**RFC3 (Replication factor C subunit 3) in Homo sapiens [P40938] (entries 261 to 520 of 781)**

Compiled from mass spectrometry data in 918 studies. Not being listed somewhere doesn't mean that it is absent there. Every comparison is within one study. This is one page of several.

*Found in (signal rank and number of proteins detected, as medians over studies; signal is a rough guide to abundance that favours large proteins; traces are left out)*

• RPE1 cells; #1800 of 4600 (3 studies, 1500 to 3400)
• HepG2 cells; #2100 of 6200 (19 studies, middle half 1900 to 2400)
• HPNE cells; #1900 of 4900 (1 study)
• MCF7-TR cells; #1500 of 3100 (1 study)
• JSQ-3 cells; #1500 of 3300 (1 study)
• A549 cells (Homo sapiens with Influenza B virus); #2000 of 5300 (1 study)
• MDA-MB-231 cells; #1900 of 4900 (29 studies, middle half 1600 to 2300)
• 451Lu cells; #1700 of 4000 (1 study)
• H1299 cells; #2300 of 7300 (3 studies, 800 to 2800)
• WM239A cells; #2300 of 7200 (1 study)
• patient-derived glioblastoma cells; #1700 of 4100 (1 study)
• HCT-15 cells; #2000 of 5400 (1 study)
• THP-1 cells; #2100 of 5900 (12 studies, middle half 1300 to 2300)
• SK-BR-3 cells; #1800 of 4400 (2 studies, 1300 to 2400)
• C1R cells; #1300 of 2200 (1 study)
• MFM223 and MDA-MB-231 cells; #2300 of 6900 (1 study)
• renal proximal tubular epithelial cells (Homo sapiens with BK polyomavirus); #2400 of 7500 (1 study)
• DLD-1 cells; #1700 of 3800 (9 studies, middle half 1400 to 1800)
• JHOC-5 cells; #2300 of 6900 (2 studies, 1800 to 2800)
• SNU-C5 cells; #2500 of 8000 (1 study)
• MNT-1 cells; #2100 of 5800 (2 studies, 1500 to 2700)
• EBC-1 cells; #2300 of 7100 (1 study)
• HEL cells; #2100 of 5500 (1 study)
• bone marrow mesenchymal stem cells; #2300 of 7100 (1 study)
• HPAF-II cells; #2000 of 4900 (1 study)
• LPS141 cells; #2300 of 6600 (1 study)
• MCF-7 cells; #2100 of 5900 (23 studies, middle half 1800 to 2200)
• HT-29 cells; #2400 of 7100 (6 studies, 1900 to 2900)
• AML blasts; #2100 of 5800 (2 studies, 2000 to 2300)
• MDA-MB-468 cells; #2100 of 5600 (5 studies, 1700 to 2700)
• induced regulatory T cells; #1700 of 3500 (1 study)
• NCI-H1650 cells; #1600 of 3300 (1 study)
• Ewing sarcoma cells; #2400 of 7300 (1 study)
• podocytes; #1500 of 2900 (1 study)
• T2 cells; #2000 of 4700 (1 study)
• teratoma; #1700 of 3400 (1 study)
• RH36 cells; #1900 of 4300 (1 study)
• frontal lobe; #1600 of 3000 (1 study)
• LS174T cells; #2000 of 4700 (2 studies, 1900 to 2000)
• SCaBER cells; #2100 of 5400 (1 study)
• WM-266-4 cells; #1400 of 2500 (1 study)
• EGI-1 cells; #2200 of 5800 (1 study)
• renal proximal tubular epithelial cells; #2500 of 7500 (1 study)
• DKFZ-BT66 cells; #2200 of 5700 (1 study)
• kidney organoids; #1900 of 4200 (1 study)
• fibroblasts (Homo sapiens with human cytomegalovirus); #2300 of 6600 (1 study)
• SW1463 cells; #2700 of 8600 (1 study)
• pancreatic stellate cells; #1900 of 4200 (1 study)
• LN-229 cells; #1600 of 2900 (1 study)
• enteroids; #2300 of 6300 (1 study)
• KM12SM cells; #2400 of 6700 (1 study)
• iPSC-derived astrocytes (Homo sapiens with JC polyomavirus); #2500 of 7600 (1 study)
• NIH:OVCAR-3 cells; #2000 of 4900 (1 study)
• naive pluripotent stem cells; #1900 of 4300 (1 study)
• VCaP cells; #2300 of 6300 (2 studies, 1800 to 2800)
• BT-474 cells; #2300 of 6100 (3 studies, 2000 to 2400)
• cerebral organoids; #2300 of 6100 (6 studies, 1300 to 3300)
• HaCaT cells; #2500 of 7100 (4 studies, 2300 to 3000)
• OV81.2 cells; #2500 of 7200 (1 study)
• Calu-3 cells (Homo sapiens with Severe acute respiratory syndrome coronavirus 2); #2600 of 7400 (3 studies, 1400 to 3800)
• SUM159PT cells; #2200 of 5600 (5 studies, 1600 to 2500)
• BT-20 cells; #2700 of 8100 (1 study)
• SEM cells; #2700 of 8100 (1 study)
• glioblastoma stem cells; #1700 of 3400 (1 study)
• A549 cells; #2400 of 6500 (23 studies, middle half 2000 to 2900)
• Calu-3 cells; #2600 of 7400 (2 studies, 1300 to 3800)
• osteoblasts; #2500 of 7100 (1 study)
• BT-549 cells; #2600 of 7200 (2 studies, 2500 to 2600)
• RD cells (Homo sapiens with Enterovirus A71); #1500 of 2600 (1 study)
• NCI-H292 cells; #2300 of 6000 (1 study)
• KURAMOCHI cells; #2200 of 5100 (1 study)
• low-grade serous ovarian cancer cells; #1800 of 3400 (1 study)
• lung microvascular endothelial cells; #2000 of 4600 (1 study)
• HEK293A cells; #2000 of 4400 (1 study)
• SW48 cells; #1800 of 3400 (1 study)
• Capan-2 cells; #2100 of 4900 (1 study)
• fibroblasts; #2600 of 7500 (2 studies, 1200 to 4000)
• SKOV3-IP1 cells; #2400 of 6300 (1 study)
• liver sinusoidal endothelial cells; #2500 of 6800 (1 study)
• U251 cells; #2300 of 5400 (3 studies, 2200 to 2500)
• A549-hACE2 cells (Homo sapiens with Severe acute respiratory syndrome coronavirus 2); #2500 of 6700 (1 study)
• iPSC-derived cardiomyocyte differentiation culture; #2000 of 4400 (1 study)
• SNU-423 cells; #2500 of 6600 (1 study)
• vertebra bone marrow; #2300 of 5400 (1 study)
• PEO1 cells; #2500 of 6300 (1 study)
• Ishikawa cells; #2300 of 5400 (2 studies, 2200 to 2300)
• VM-Cub-1 cells; #1500 of 2400 (1 study)
• urothelial cells; #2700 of 7500 (1 study)
• SUIT-2 cells; #1600 of 2500 (1 study)
• AsPC-1 cells; #2300 of 5300 (2 studies, 1800 to 2800)
• urothelial cells (Homo sapiens with BK polyomavirus); #2700 of 7500 (1 study)
• imBMEP-A cells; #1900 of 3500 (1 study)
• AGS cells; #2300 of 5300 (3 studies, 2100 to 2400)
• KM12C cells; #2600 of 6800 (1 study)
• HCCLM3 cells; #2400 of 5800 (1 study)
• A549 cells (Homo sapiens with Severe acute respiratory syndrome coronavirus 2); #2100 of 4500 (3 studies, 1900 to 4800)
• lung; #3000 of 8800 (3 studies, 2400 to 4100)
• SK-N-SH cells (Homo sapiens with Severe acute respiratory syndrome coronavirus 2); #2200 of 4600 (1 study)
• neural stem cell spheroids; #1600 of 2600 (1 study)
• hTERT-BJ-5ta fibroblasts; #1500 of 2300 (1 study)
• A549-hACE2 cells; #2600 of 6700 (1 study)
• induced neurons; #2600 of 6700 (4 studies, 2000 to 3100)
• DAOY cells; #2500 of 5900 (2 studies, 1800 to 3100)
• H441 cells; #2800 of 7700 (2 studies, 2800 to 2900)
• Ewing sarcoma xenograft tumors (Homo sapiens with Mus musculus); #2400 of 5600 (1 study)
• CuFi-5 cells; #2000 of 3700 (1 study)
• SW1710 cells; #1600 of 2500 (1 study)
• pelvis; #2400 of 5400 (1 study)
• ARPE-19 cells; #2600 of 6600 (2 studies, 2100 to 3200)
• Panc-1 cells; #2600 of 6600 (5 studies, 1700 to 2800)
• acute myeloid leukemia cells; #2100 of 4300 (1 study)
• DKFZ-BT40 cells; #2500 of 5600 (1 study)
• A-498 cells; #2400 of 5300 (2 studies, 2100 to 2700)
• 2-cell embryo; #2600 of 6100 (1 study)
• HFFF2 cells (Homo sapiens with Human betaherpesvirus 5); #2700 of 6800 (1 study)
• UPMM3 cells; #1900 of 3200 (1 study)
• A1847 cells; #2200 of 4400 (1 study)
• UPMD2 cells; #1900 of 3200 (1 study)
• MCF10A cells; #2800 of 7200 (5 studies, 2300 to 3600)
• WPMY-1 cells; #1800 of 3100 (1 study)
• HK-2 cells; #2300 of 4600 (2 studies, 2200 to 2300)
• dermal microvascular endothelial cells; #2700 of 6700 (2 studies, 2100 to 3300)
• SK-OV-3 cells; #2300 of 4900 (2 studies, 2200 to 2400)
• RPTEC/TERT1 cells; #2100 of 4000 (1 study)
• MEG-01 cells; #2900 of 7300 (2 studies)
• IMR-90 cells; #2900 of 7500 (1 study)
• KM12L4a cells; #2500 of 5600 (1 study)
• SF188 cells; #1800 of 2800 (1 study)
• 2102Ep cells; #1900 of 3200 (1 study)
• OE19 cells; #1900 of 3200 (1 study)
• iPSC-derived myoblasts; #2600 of 5700 (1 study)
• PC-3 cells; #2600 of 5800 (10 studies, middle half 2300 to 2800)
• RERF-LC-KJ cells; #1900 of 3300 (1 study)
• CaOV3 cells; #2400 of 5000 (1 study)
• vertebra; #2600 of 5700 (1 study)
• patient-derived tumoroids; #2800 of 6600 (1 study)
• BJ-5ta cells; #2800 of 6400 (1 study)
• Huh7 xenograft tumor (Homo sapiens with Mus musculus); #2300 of 4400 (1 study)
• Caki-2 cells; #2000 of 3300 (1 study)
• synovial membrane; #2900 of 7000 (1 study)
• intrahepatic cholangiocarcinoma cell lines; #1800 of 2700 (1 study)
• brainstem organoids; #1900 of 3000 (1 study)
• iPSC-derived neural cells; #3200 of 8300 (1 study)
• peripheral blood leukocytes; #2200 of 4100 (1 study)
• Patu-T cells; #1900 of 2800 (1 study)
• keratinocytes; #2300 of 4200 (3 studies, 1600 to 2500)
• CD4+CCR6+ T cells; #2500 of 5000 (1 study)
• astrocytes; #2200 of 4000 (2 studies, 1300 to 3100)
• ChiPS4 cells; #2200 of 3900 (1 study)
• 1BR3-hTERT cells; #3100 of 7400 (1 study)
• pelvis bone marrow; #2600 of 5500 (1 study)
• luminal progenitor cells; #2700 of 5800 (1 study)
• HMEC-1 cells; #2100 of 3300 (1 study)
• medulloblastoma; #3100 of 7700 (2 studies, 2700 to 3600)
• ECRF24 cells; #2100 of 3300 (1 study)
• KMS-34 cells; #2500 of 4700 (1 study)
• jejunal enteroids; #3000 of 6700 (1 study)
• Hs 766T cells; #1900 of 2700 (1 study)
• Caki-1 cells; #2100 of 3400 (1 study)
• THP-1 macrophages (Homo sapiens with Vaccinia virus); #3100 of 7200 (1 study)
• SiHa cells (Homo sapiens with Human papillomavirus type 16); #2300 of 3900 (1 study)
• ACHN cells; #2100 of 3400 (1 study)
• trophoblast stem cells; #2600 of 5200 (2 studies, 2200 to 3000)
• skull; #2600 of 5100 (1 study)
• Hs 578T cells; #2800 of 5800 (1 study)
• cancer-associated fibroblasts; #3000 of 6700 (2 studies, 2700 to 3200)
• lung adenocarcinoma cells; #3100 of 7100 (2 studies, 700 to 5500)
• pancreatic cancer cell lines; #2200 of 3500 (1 study)
• ovarian tumor; #3200 of 7300 (3 studies, 3200 to 3700)
• germinal vesicle oocytes; #2900 of 6000 (1 study)
• JJN-3 cells; #3400 of 8400 (1 study)
• ABC-1 cells; #2100 of 3300 (1 study)
• lung tumor; #3100 of 6800 (2 studies, 2900 to 3200)
• melanoma; #3200 of 7400 (2 studies, 1900 to 4500)
• thymus; #2100 of 3100 (1 study)
• pancreatic duct-like organoids; #2700 of 5200 (2 studies, 2300 to 3100)
• low-grade serous ovarian carcinoma cell lines; #2800 of 5500 (1 study)
• HUVEC; #3500 of 8500 (3 studies, 3000 to 4100)
• skin tumor; #3000 of 6500 (1 study)
• peripheral blood mononuclear cells; #2900 of 5900 (3 studies, 1800 to 4600)
• HGEK-16 gingival keratinocytes; #2100 of 3100 (1 study)
• SeAx cells; #2200 of 3500 (1 study)
• HFF-1 cells; #3200 of 7200 (2 studies, 2800 to 3700)
• neuroepithelial stem cells; #2200 of 3200 (1 study)
• HGEK-16 gingival keratinocytes (Homo sapiens with Aggregatibacter aphrophilus); #2200 of 3300 (1 study)
• MRC-5 cells; #2300 of 3500 (1 study)
• cultured breast cell line; #3200 of 6900 (1 study)
• pericytes; #3100 of 6500 (1 study)
• OV231 cells; #3300 of 7200 (1 study)
• placenta barrier model; #3200 of 7000 (1 study)
• low-density neutrophils; #2200 of 3200 (1 study)
• HGEK-16 gingival keratinocytes (Homo sapiens with Aggregatibacter aphrophilus with Aggregatibacter actinomycetemcomitans); #2200 of 3300 (1 study)
• tonsil; #2800 of 5000 (1 study)
• breast tumor; #2900 of 5400 (2 studies, 2200 to 3600)
• HFF-1 cells (Homo sapiens with Human betaherpesvirus 5); #2800 of 5100 (1 study)
• MUTZ-3 cells; #2500 of 4200 (1 study)
• BT40 cells; #2700 of 4600 (1 study)
• SK-N-SH cells; #2300 of 3300 (1 study)
• chronic lymphocytic leukemia cells; #2400 of 3800 (3 studies, 2100 to 2500)
• colon organoids; #3400 of 7500 (1 study)
• iPSC-derived cardiomyocytes; #3100 of 6200 (5 studies, 1200 to 4000)
• N/TERT-1 keratinocytes; #3300 of 6900 (1 study)
• double-positive cells; #3000 of 5800 (1 study)
• HaCaT cells (Homo sapiens with Human alphaherpesvirus 1); #3000 of 5800 (1 study)
• intracellular in epithelial cells (Pseudomonas aeruginosa with Homo sapiens); #2600 of 4200 (1 study)
• HFFF-TERT fibroblasts (Homo sapiens with Vaccinia virus); #3300 of 6900 (2 studies, 2200 to 4400)
• medulloblastoma tumor; #3600 of 8300 (1 study)
• bone marrow plasma cells; #2800 of 4900 (2 studies, 2400 to 3200)
• urothelial tumor cells; #2400 of 3700 (1 study)
• HFFF-TERT fibroblasts; #3300 of 6900 (2 studies, 2300 to 4400)
• dermal fibroblasts; #3200 of 6200 (4 studies, 2500 to 3900)
• skin fibroblasts; #2600 of 4100 (3 studies, 2500 to 4800)
• OVSAHO cells; #2900 of 5000 (1 study)
• brain microvascular endothelial cells; #2900 of 4900 (5 studies, 2300 to 3100)
• colon mucosa; #2900 of 4900 (1 study)
• bone marrow stromal stem cells; #2500 of 3700 (1 study)
• neurons; #3200 of 5800 (1 study)
• midbrain organoids; #3300 of 6300 (1 study)
• articular chondrocytes; #3600 of 7200 (1 study)
• adrenal gland; #3300 of 6300 (1 study)
• brain endothelial cells; #3900 of 8500 (1 study)
• NCI-H929 cells; #3900 of 8500 (1 study)
• stem cell-derived cardiomyocyte aggregates; #2700 of 4000 (1 study)
• pluripotent stem cell-derived neurons; #2700 of 4100 (1 study)
• SW1990 cells; #3600 of 7000 (1 study)
• MCF7 and T47D cells; #3700 of 7400 (1 study)
• pericytes (Homo sapiens with Human immunodeficiency virus 1 with Severe acute respiratory syndrome coronavirus 2); #3500 of 6500 (1 study)
• breast; #3300 of 5900 (1 study)
• astrocytes (Homo sapiens with Human immunodeficiency virus 1 with Severe acute respiratory syndrome coronavirus 2); #3300 of 5600 (1 study)
• pericytes (Homo sapiens with Severe acute respiratory syndrome coronavirus 2); #3500 of 6500 (1 study)
• proximal tubular epithelial cells; #3500 of 6400 (1 study)
• astrocytes (Homo sapiens with Severe acute respiratory syndrome coronavirus 2); #3300 of 5600 (1 study)
• THP-1 macrophages; #3300 of 5500 (6 studies, 2000 to 3800)
• skin; #3000 of 4700 (1 study)
• HBEC3-KT cells; #3000 of 4600 (1 study)
• RCC4 cells; #3500 of 6300 (1 study)
• aortic endothelial cells; #4100 of 8600 (1 study)
• HFFF-TERT fibroblasts (Homo sapiens with Human betaherpesvirus 5); #3500 of 6200 (1 study)
• mesenchymal stem cells; #3800 of 6900 (2 studies, 3200 to 4300)
• iPSC-derived microglia; #3700 of 6700 (2 studies, 3000 to 4400)
• skull bone marrow; #3000 of 4300 (1 study)
• liver; #3400 of 5600 (3 studies, 3000 to 3700)
• cardiac organoids; #3700 of 6600 (1 study)
• cortical organoids; #3600 of 6100 (1 study)
• foreskin fibroblasts; #4000 of 7200 (1 study)
• microglia; #4000 of 7200 (1 study)
• iPSC-derived astrocytes; #3600 of 6100 (2 studies, 3200 to 4100)
• induced hepatocytes; #3600 of 5900 (1 study)
• hepatic stellate cells; #3800 of 6400 (1 study)
• fibroblasts (Homo sapiens with Murine respirovirus); #4100 of 7300 (1 study)
• LGG275 astrocytoma cells; #3500 of 5300 (1 study)
• hepatocytes; #3500 of 5200 (1 study)
• brain organoids (Homo sapiens with Oropouche virus); #3500 of 5200 (1 study)
• differentiated neural progenitor cells; #3700 of 5900 (1 study)
• kidney endothelial cells; #4500 of 8500 (1 study)
• HFFF2 cells; #4000 of 6700 (1 study)
• kidney tubular epithelial cells; #4700 of 9200 (1 study)
• intestinal epithelial cell monolayers; #3600 of 5500 (1 study)
• blood neutrophils; #3500 of 5000 (1 study)
• fibroblasts (Homo sapiens with Human betaherpesvirus 5); #4100 of 6900 (1 study)